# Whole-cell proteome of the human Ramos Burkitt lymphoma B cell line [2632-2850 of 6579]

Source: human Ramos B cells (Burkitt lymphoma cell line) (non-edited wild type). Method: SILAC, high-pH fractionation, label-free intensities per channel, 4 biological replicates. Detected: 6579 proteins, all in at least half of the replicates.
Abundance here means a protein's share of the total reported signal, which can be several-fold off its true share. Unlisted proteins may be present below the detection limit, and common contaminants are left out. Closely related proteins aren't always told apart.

2632. Peptidyl-prolyl cis-trans isomerase G (PPIG): 31 ppm
2633. Glycerol-3-phosphate phosphatase (PGP): 31 ppm
2634. COMM domain-containing protein 9 (COMMD9): 31 ppm
2635. Long-chain-fatty-acid--CoA ligase 5 (ACSL5): 31 ppm
2636. RNA polymerase II subunit A C-terminal domain phosphatase SSU72 (SSU72): 31 ppm
2637. NADH dehydrogenase [ubiquinone] 1 alpha subcomplex subunit 11 (NDUFA11): 31 ppm
2638. Citron Rho-interacting kinase (CIT): 31 ppm
2639. Alanine aminotransferase 2 (GPT2): 31 ppm
2640. Pyrroline-5-carboxylate reductase 3 (PYCR3): 31 ppm
2641. Coilin (COIL): 31 ppm
2642. Tubulin-specific chaperone C (TBCC): 31 ppm
2643. Dynein axonemal assembly factor 10 (DNAAF10): 31 ppm
2644. Endoplasmic reticulum-Golgi intermediate compartment protein 1 (ERGIC1): 30 ppm
2645. ARF GTPase-activating protein GIT1 (GIT1): 30 ppm
2646. Protein NDRG3 (NDRG3): 30 ppm
2647. Endoplasmic reticulum membrane protein complex subunit 7 (EMC7): 30 ppm
2648. Spastin (SPAST): 30 ppm
2649. 3-oxoacyl-[acyl-carrier-protein] reductase (CBR4): 30 ppm
2650. WD repeat-containing protein 55 (WDR55): 30 ppm
2651. Queuine tRNA-ribosyltransferase accessory subunit 2 (QTRT2): 30 ppm
2652. Protein NipSnap homolog 3A (NIPSNAP3A): 30 ppm
2653. Chromatin assembly factor 1 subunit B (CHAF1B): 30 ppm
2654. Kinetochore protein NDC80 homolog (NDC80): 30 ppm
2655. Lipid scramblase CLPTM1L (CLPTM1L): 30 ppm
2656. Serine/threonine-protein phosphatase CPPED1 (CPPED1): 30 ppm
2657. Protein O-GlcNAcase (OGA): 30 ppm
2658. Alpha-mannosidase 2 (MAN2A1): 30 ppm
2659. SR-related and CTD-associated factor 8 (SCAF8): 30 ppm
2660. Tubulin alpha-3E chain (TUBA3E): 30 ppm
2661. Protein HTATIP2 (HTATIP2): 30 ppm
2662. Tenascin-X (TNXB): 30 ppm
2663. Gasdermin-D (GSDMD): 30 ppm
2664. Microfibrillar-associated protein 1 (MFAP1): 30 ppm
2665. Mitochondrial import receptor subunit TOM20 homolog (TOMM20): 30 ppm
2666. DNA replication complex GINS protein PSF2 (GINS2): 30 ppm
2667. Ufm1-specific protease 2 (UFSP2): 30 ppm
2668. Syndetin (VPS50): 30 ppm
2669. Serine palmitoyltransferase 2 (SPTLC2): 30 ppm
2670. A-kinase anchor protein 8 (AKAP8): 30 ppm
2671. Ribosomal oxygenase 2 (RIOX2): 30 ppm
2672. NADH dehydrogenase [ubiquinone] 1 alpha subcomplex subunit 12 (NDUFA12): 30 ppm
2673. MYND-type zinc finger-containing chromatin reader ZMYND8 (ZMYND8): 30 ppm
2674. Small ribosomal subunit protein bS6m (MRPS6): 30 ppm
2675. Tuftelin-interacting protein 11 (TFIP11): 30 ppm
2676. Large ribosomal subunit protein mL48 (MRPL48): 30 ppm
2677. L-2-hydroxyglutarate dehydrogenase, mitochondrial (L2HGDH): 30 ppm
2678. Rab-like protein 6 (RABL6): 30 ppm
2679. CTD small phosphatase-like protein 2 (CTDSPL2): 30 ppm
2680. V-type proton ATPase subunit F (ATP6V1F): 30 ppm
2681. Peroxisomal ATPase PEX1 (PEX1): 30 ppm
2682. PCI domain-containing protein 2 (PCID2): 30 ppm
2683. p21-activated protein kinase-interacting protein 1 (PAK1IP1): 30 ppm
2684. Notchless protein homolog 1 (NLE1): 30 ppm
2685. Prolyl 3-hydroxylase OGFOD1 (OGFOD1): 30 ppm
2686. PIH1 domain-containing protein 1 (PIH1D1): 30 ppm
2687. Oxygen-dependent coproporphyrinogen-III oxidase, mitochondrial (CPOX): 30 ppm
2688. Transcription initiation factor IIB (GTF2B): 30 ppm
2689. Ubiquitin-like protein 4A (UBL4A): 30 ppm
2690. Sulfhydryl oxidase 2 (QSOX2): 30 ppm
2691. AT-rich interactive domain-containing protein 2 (ARID2): 30 ppm
2692. Ras-related protein Rab-30 (RAB30): 30 ppm
2693. DNA-directed RNA polymerase II subunit RPB4 (POLR2D): 30 ppm
2694. Protein BRICK1 (BRK1): 30 ppm
2695. Endothelin-converting enzyme 2 (ECE2): 30 ppm
2696. Anaphase-promoting complex subunit 4 (ANAPC4): 30 ppm
2697. Myotubularin-related protein 5 (SBF1): 29 ppm
2698. RNA demethylase ALKBH5 (ALKBH5): 29 ppm
2699. VPS35 endosomal protein-sorting factor-like (VPS35L): 29 ppm
2700. Cytotoxic granule associated RNA binding protein TIA1 (TIA1): 29 ppm
2701. Kinesin-like protein KIF15 (KIF15): 29 ppm
2702. Peptidyl-prolyl cis-trans isomerase NIMA-interacting 4 (PIN4): 29 ppm
2703. Fibronectin type-III domain-containing protein 3A (FNDC3A): 29 ppm
2704. Vacuolar protein sorting-associated protein 53 homolog (VPS53): 29 ppm
2705. Pseudouridine-5'-phosphatase (PUDP): 29 ppm
2706. Golgi phosphoprotein 3 (GOLPH3): 29 ppm
2707. Dehydrogenase/reductase SDR family member 4 (DHRS4): 29 ppm
2708. Huntingtin-interacting protein 1 (HIP1): 29 ppm
2709. Protein CREG1 (CREG1): 29 ppm
2710. Protein IWS1 homolog (IWS1): 29 ppm
2711. Thyroid receptor-interacting protein 11 (TRIP11): 29 ppm
2712. Kinetochore protein Spc24 (SPC24): 29 ppm
2713. rRNA methyltransferase 1, mitochondrial (MRM1): 29 ppm
2714. Large ribosomal subunit protein mL43 (MRPL43): 29 ppm
2715. Protein Daple (CCDC88C): 29 ppm
2716. Serine/threonine-protein kinase SMG1 (SMG1): 29 ppm
2717. Leucine--tRNA ligase, mitochondrial (LARS2): 29 ppm
2718. Probable ATP-dependent RNA helicase DDX49 (DDX49): 29 ppm
2719. Lipoma-preferred partner (LPP): 29 ppm
2720. DNA-directed RNA polymerase III subunit RPC5 (POLR3E): 29 ppm
2721. Disks large homolog 1 (DLG1): 29 ppm
2722. Programmed cell death protein 2-like (PDCD2L): 29 ppm
2723. Interleukin-1 receptor-associated kinase 4 (IRAK4): 29 ppm
2724. EARP and GARP complex-interacting protein 1 (EIPR1): 29 ppm
2725. Enhancer of mRNA-decapping protein 3 (EDC3): 29 ppm
2726. Origin recognition complex subunit 3 (ORC3): 29 ppm
2727. SH3 domain-containing kinase-binding protein 1 (SH3KBP1): 29 ppm
2728. RRP15-like protein (RRP15): 29 ppm
2729. COMM domain-containing protein 2 (COMMD2): 29 ppm
2730. H/ACA ribonucleoprotein complex subunit 2 (NHP2): 29 ppm
2731. Sedoheptulokinase (SHPK): 29 ppm
2732. MICOS complex subunit MIC27 (APOOL): 29 ppm
2733. Zinc finger MYM-type protein 2 (ZMYM2): 29 ppm
2734. Protein KTI12 homolog (KTI12): 29 ppm
2735. Serine/threonine-protein phosphatase 4 regulatory subunit 2 (PPP4R2): 29 ppm
2736. Large ribosomal subunit protein bL17m (MRPL17): 29 ppm
2737. Probable E3 ubiquitin-protein ligase HERC1 (HERC1): 29 ppm
2738. Girdin (CCDC88A): 29 ppm
2739. Capping protein, Arp2/3 and myosin-I linker protein 2 (CARMIL2): 29 ppm
2740. Zinc finger C3HC-type protein 1 (ZC3HC1): 28 ppm
2741. U3 small nucleolar RNA-associated protein NOL7 (NOL7): 28 ppm
2742. DDB1- and CUL4-associated factor 7 (DCAF7): 28 ppm
2743. CCR4-NOT transcription complex subunit 10 (CNOT10): 28 ppm
2744. PDZ and LIM domain protein 3 (PDLIM3): 28 ppm
2745. Armadillo repeat-containing protein 1 (ARMC1): 28 ppm
2746. Rho GTPase-activating protein 4 (ARHGAP4): 28 ppm
2747. Leukosialin (SPN): 28 ppm
2748. Double-stranded RNA-binding protein Staufen homolog 2 (STAU2): 28 ppm
2749. Alpha-ketoglutarate dehydrogenase component 4 (KGD4): 28 ppm
2750. BRISC and BRCA1-A complex member 2 (BABAM2): 28 ppm
2751. Protein Hook homolog 3 (HOOK3): 28 ppm
2752. Vesicle-associated membrane protein 2 (VAMP2): 28 ppm
2753. Glutamate--cysteine ligase regulatory subunit (GCLM): 28 ppm
2754. Nicastrin (NCSTN): 28 ppm
2755. Heterogeneous nuclear ribonucleoprotein L-like (HNRNPLL): 28 ppm
2756. Protein LZIC (LZIC): 28 ppm
2757. Lariat debranching enzyme (DBR1): 28 ppm
2758. Histone-lysine N-methyltransferase EHMT1 (EHMT1): 28 ppm
2759. Serine/arginine-rich splicing factor 4 (SRSF4): 28 ppm
2760. Monocarboxylate transporter 1 (SLC16A1): 28 ppm
2761. Chromodomain-helicase-DNA-binding protein 8 (CHD8): 28 ppm
2762. Selenoprotein H (SELENOH): 28 ppm
2763. Protein kinase C alpha type (PRKCA): 28 ppm
2764. Serine/threonine-protein kinase D2 (PRKD2): 28 ppm
2765. Dihydroorotate dehydrogenase (quinone), mitochondrial (DHODH): 28 ppm
2766. CD2 antigen cytoplasmic tail-binding protein 2 (CD2BP2): 28 ppm
2767. Secretory carrier-associated membrane protein 2 (SCAMP2): 28 ppm
2768. DNA polymerase delta subunit 3 (POLD3): 28 ppm
2769. FAST kinase domain-containing protein 5, mitochondrial (FASTKD5): 28 ppm
2770. ATP-dependent RNA helicase DHX33 (DHX33): 28 ppm
2771. Torsin-1A-interacting protein 1 (TOR1AIP1): 28 ppm
2772. Retinol dehydrogenase 13 (RDH13): 28 ppm
2773. STE20/SPS1-related proline-alanine-rich protein kinase (STK39): 28 ppm
2774. MARCKS-related protein (MARCKSL1): 28 ppm
2775. Nuclear transcription factor Y subunit alpha (NFYA): 28 ppm
2776. Tetratricopeptide repeat protein 5 (TTC5): 27 ppm
2777. Signal peptidase complex subunit 1 (SPCS1): 27 ppm
2778. DNA-directed RNA polymerase II subunit RPB9 (POLR2I): 27 ppm
2779. Queuine tRNA-ribosyltransferase catalytic subunit 1 (QTRT1): 27 ppm
2780. eEF1A lysine and N-terminal methyltransferase (METTL13): 27 ppm
2781. Negative elongation factor C/D (NELFCD): 27 ppm
2782. E3 ubiquitin-protein ligase HERC2 (HERC2): 27 ppm
2783. Tetratricopeptide repeat protein 27 (TTC27): 27 ppm
2784. Lysophospholipase-like protein 1 (LYPLAL1): 27 ppm
2785. Reticulocalbin-1 (RCN1): 27 ppm
2786. RNA N(6)-adenosine-methyltransferase METTL16 (METTL16): 27 ppm
2787. Dihydroxyacetone phosphate acyltransferase (GNPAT): 27 ppm
2788. GH3 domain-containing protein (GHDC): 27 ppm
2789. 2-oxoadipate dehydrogenase complex component E1 (DHTKD1): 27 ppm
2790. Thioredoxin reductase 2, mitochondrial (TXNRD2): 27 ppm
2791. Leucine-rich repeat and calponin homology domain-containing protein 1 (LRCH1): 27 ppm
2792. 5'-AMP-activated protein kinase subunit gamma-1 (PRKAG1): 27 ppm
2793. Cytosolic Fe-S cluster assembly factor NUBP2 (NUBP2): 27 ppm
2794. SH2/SH3 adapter protein NCK1 (NCK1): 27 ppm
2795. Alpha-ketoglutarate-dependent dioxygenase FTO (FTO): 27 ppm
2796. Terminal uridylyltransferase 7 (TUT7): 27 ppm
2797. Ribosome-recycling factor, mitochondrial (MRRF): 27 ppm
2798. 5-formyltetrahydrofolate cyclo-ligase (MTHFS): 27 ppm
2799. Phosphatidylinositol 5-phosphate 4-kinase type-2 gamma (PIP4K2C): 27 ppm
2800. SAP30-binding protein (SAP30BP): 27 ppm
2801. RNA polymerase II subunit A C-terminal domain phosphatase (CTDP1): 27 ppm
2802. Procollagen galactosyltransferase 1 (COLGALT1): 27 ppm
2803. Mitogen-activated protein kinase 14 (MAPK14): 27 ppm
2804. NADH-cytochrome b5 reductase 1 (CYB5R1): 27 ppm
2805. Dual specificity protein phosphatase 12 (DUSP12): 27 ppm
2806. E3 ubiquitin-protein ligase LRSAM1 (LRSAM1): 27 ppm
2807. Rab GTPase-activating protein 1 (RABGAP1): 27 ppm
2808. Thioredoxin domain-containing protein 9 (TXNDC9): 27 ppm
2809. Uncharacterized protein C11orf98 (C11orf98): 27 ppm
2810. Peroxisomal biogenesis factor 3 (PEX3): 27 ppm
2811. Pseudouridylate synthase RPUSD2 (RPUSD2): 27 ppm
2812. COMM domain-containing protein 8 (COMMD8): 27 ppm
2813. PAX3- and PAX7-binding protein 1 (PAXBP1): 27 ppm
2814. Extended synaptotagmin-2 (ESYT2): 27 ppm
2815. TraB domain-containing protein (TRABD): 27 ppm
2816. Phosphatidylinositol 5-phosphate 4-kinase type-2 alpha (PIP4K2A): 27 ppm
2817. Exocyst complex component 3 (EXOC3): 27 ppm
2818. Transmembrane 9 superfamily member 2 (TM9SF2): 27 ppm
2819. ADP-ribosylhydrolase ARH3 (ADPRS): 27 ppm
2820. PHD finger-like domain-containing protein 5A (PHF5A): 27 ppm
2821. Serine/threonine-protein kinase WNK1 (WNK1): 26 ppm
2822. Protein phosphatase 1B (PPM1B): 26 ppm
2823. Phosphopantothenate--cysteine ligase (PPCS): 26 ppm
2824. Neurobeachin-like protein 2 (NBEAL2): 26 ppm
2825. Ribosome biogenesis protein NSA2 homolog (NSA2): 26 ppm
2826. Large ribosomal subunit protein bL21m (MRPL21): 26 ppm
2827. DNA replication complex GINS protein SLD5 (GINS4): 26 ppm
2828. DNA replication complex GINS protein PSF3 (GINS3): 26 ppm
2829. All trans-polyprenyl-diphosphate synthase PDSS2 (PDSS2): 26 ppm
2830. Mitochondrial import inner membrane translocase subunit Tim8 B (TIMM8B): 26 ppm
2831. Mitochondrial intermediate peptidase (MIPEP): 26 ppm
2832. Disco-interacting protein 2 homolog B (DIP2B): 26 ppm
2833. Guanidinoacetate N-methyltransferase (GAMT): 26 ppm
2834. Large ribosomal subunit protein mL65 (MRPS30): 26 ppm
2835. Coiled-coil domain-containing protein 43 (CCDC43): 26 ppm
2836. NAD(P)H-hydrate epimerase (NAXE): 26 ppm
2837. Syntaxin-12 (STX12): 26 ppm
2838. 3-keto-steroid reductase/17-beta-hydroxysteroid dehydrogenase 7 (HSD17B7): 26 ppm
2839. High mobility group nucleosome-binding domain-containing protein 5 (HMGN5): 26 ppm
2840. Large ribosomal subunit protein bL28m (MRPL28): 26 ppm
2841. Transportin-2 (TNPO2): 26 ppm
2842. Inner nuclear membrane protein Man1 (LEMD3): 26 ppm
2843. Cleavage stimulation factor subunit 2 tau variant (CSTF2T): 26 ppm
2844. Regulatory-associated protein of mTOR (RPTOR): 26 ppm
2845. Dolichyl-diphosphooligosaccharide--protein glycosyltransferase subunit MAGT1 (MAGT1): 26 ppm
2846. Glucose-induced degradation protein 8 homolog (GID8): 26 ppm
2847. IQ motif and SEC7 domain-containing protein 1 (IQSEC1): 26 ppm
2848. Cyclin-T1 (CCNT1): 26 ppm
2849. Asparaginyl-tRNA synthetase (NARS2): 26 ppm
2850. Aurora kinase B (AURKB): 26 ppm